# Probable protein kinase UbiB (ubiB), Escherichia coli [P0A6A0]

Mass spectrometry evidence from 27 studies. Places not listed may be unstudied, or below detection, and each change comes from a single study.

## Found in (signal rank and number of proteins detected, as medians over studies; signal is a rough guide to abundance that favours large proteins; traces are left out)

- cultured cells (Escherichia coli with Escherichia virus T7)	rank 770 of 2700 (1 study)
- cultured cells (Escherichia coli with Piromyces finnis)	rank 780 of 1600 (1 study)
- cultured cells	rank 1300 of 2100 (20 studies, middle half 980 to 1400)
- biofilm	rank 1600 of 2400 (1 study)

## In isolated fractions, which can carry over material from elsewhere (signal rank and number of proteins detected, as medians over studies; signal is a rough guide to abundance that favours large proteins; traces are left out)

- cultured cells, membrane vesicles, gradient fraction 4	rank 170 of 2000 (1 study)
- cultured cells, membrane vesicles, gradient fraction 5	rank 210 of 2000 (1 study)
- cultured cells, protein aggregates	rank 230 of 2400 (1 study)
- cultured cells, membrane vesicles, gradient fraction 3	rank 210 of 1600 (1 study)
- cultured cells, membrane vesicles, gradient fraction 6	rank 290 of 2000 (1 study)
- cultured cells, membranes	rank 360 of 2000 (1 study)
- cultured cells, membrane vesicles, gradient fraction 7	rank 430 of 2000 (1 study)
- cultured cells, membrane vesicles, gradient fraction 11	rank 480 of 1900 (1 study)

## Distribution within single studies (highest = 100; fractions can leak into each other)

- fractions of cultured cells: membrane vesicles, gradient fraction 4 100, membrane vesicles, gradient fraction 5 79, membrane vesicles, gradient fraction 3 77, membrane vesicles, gradient fraction 6 56, down to membrane vesicles, gradient fraction 8 23

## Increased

- periplasmic hGH production (DsbA signal peptide) vs empty vector — Escherichia coli W3110 Δrha cells carrying a rhamnose-inducible expression vector, grown in LB — quantified only in DsbA-hGH (n=3)
- periplasmic hGH production (Hbp signal peptide) vs empty vector — Escherichia coli W3110 Δrha cells carrying a rhamnose-inducible expression vector, grown in LB — quantified only in Hbp-hGH (n=3)
- periplasmic hGH production (OmpA signal peptide) vs empty vector — Escherichia coli W3110 Δrha cells carrying a rhamnose-inducible expression vector, grown in LB — quantified only in OmpA-hGH (n=3)
- periplasmic hGH production (PhoA signal peptide) vs empty vector — Escherichia coli W3110 Δrha cells carrying a rhamnose-inducible expression vector, grown in LB — quantified only in PhoA-hGH (n=3)

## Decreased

- recA deletion vs wild type, both treated with ciprofloxacin — Escherichia coli clinical isolate FI10 cultures in LB medium — 1.5× (n=6)
- recA deletion vs wild type, both treated with ciprofloxacin — Escherichia coli clinical isolate FI14 cultures in LB medium — 1.6× (n=6)

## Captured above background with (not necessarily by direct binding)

- phosphohistidine analog probe pull-down vs methyl control probe pull-down — photoaffinity probe streptavidin pull-downs from Escherichia coli K-12 lysate — 31× (n=3)

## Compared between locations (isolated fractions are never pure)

- Tris/Triton X-100-soluble fraction vs Tris-soluble fraction — Escherichia coli K-12 MG1655 cells grown in LB to early stationary phase — quantified only in Triton-soluble (n=3)
- Tris/SDS-soluble fraction vs Tris-soluble fraction — Escherichia coli K-12 MG1655 cells grown in LB to early stationary phase — quantified only in SDS-soluble (n=3)